## CG17029 – Inositol-1-monophosphatase in Drosophila melanogaster

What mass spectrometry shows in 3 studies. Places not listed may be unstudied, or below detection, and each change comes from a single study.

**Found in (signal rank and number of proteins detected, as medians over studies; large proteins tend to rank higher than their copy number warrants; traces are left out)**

- head — rank 1700 of 5300 (1 study)
- whole body — rank 1500 of 3100 (1 study)

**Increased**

- salm knockdown vs wild type [indirect flight muscles of adult Drosophila melanogaster]: 1.5x (n=2)